== ppk (Polyphosphate kinase), Pseudomonas putida [Q88CG4] ==

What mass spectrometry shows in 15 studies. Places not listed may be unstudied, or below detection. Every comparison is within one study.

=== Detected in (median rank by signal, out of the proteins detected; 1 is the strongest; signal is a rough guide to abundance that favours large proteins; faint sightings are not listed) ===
- cultured cells	#450 of 2000 (15 studies, middle half 350 to 550)

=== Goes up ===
- 2 g/L isoprenol vs glucose — Pseudomonas putida KT2440 wild-type cells carrying plasmid pTE518 — 1.6× (n=2)
- 30 mM NaF vs no NaF in PP_3125 deletion — Pseudomonas putida KT2440 cells in early exponential growth — 1.7× (n=3)

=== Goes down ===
- CRISPRi of PP_0812, PP_0815 vs control strain — Pseudomonas putida KT2440 isoprenol-producing CRISPRi strains — 1.9× (n=3)
- CRISPRi of PP_0812, PP_4189 vs control strain — Pseudomonas putida KT2440 isoprenol-producing CRISPRi strains — 2× (n=3)